**Izumo1 – Izumo sperm-egg fusion protein 1 in Mus musculus [Q9D9J7]**

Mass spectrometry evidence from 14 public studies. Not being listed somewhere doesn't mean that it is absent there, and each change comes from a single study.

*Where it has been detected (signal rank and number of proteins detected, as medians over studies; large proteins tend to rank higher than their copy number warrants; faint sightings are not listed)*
• sperm — no. 140 of 4200 (3 studies, 52 to 170)
• testis — no. 1600 of 5200 (5 studies, 910 to 1900)
• round spermatids — no. 2000 of 6100 (2 studies, 1100 to 2900)
• epididymal white adipose tissue — no. 3000 of 4400 (1 study)

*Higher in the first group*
• kidney of C57BL/6J mice | 4 weeks vs 1 week of age | 3.3-fold (n=10)
• sorted male germ cells from mouse testis | round spermatids vs late diplotene spermatocytes | quantified only in Round spermatids (n=3)

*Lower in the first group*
• sperm from the cauda epididymis of 8-week-old male mice | Tmem232 knockout vs wild type | 2.8-fold (n=3)
• testes of adult mice | Mov10l1 conditional knockout vs littermate control | 4.1-fold (n=5)
• testis of six-week-old male C57 mice | NHWD870 (4 mg/kg, 3 weeks) vs untreated | 1.8-fold (n=3)